**C2CD2L – C2CD2 like, Sus scrofa**

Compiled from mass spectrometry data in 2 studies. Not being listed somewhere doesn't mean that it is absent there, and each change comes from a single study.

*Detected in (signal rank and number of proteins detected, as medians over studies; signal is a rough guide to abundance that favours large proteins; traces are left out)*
  caudate nucleus	no. 1200 of 5100 (1 study)
  pituitary gland	no. 2000 of 6400 (1 study)
  cerebral cortex	no. 1900 of 4600 (1 study)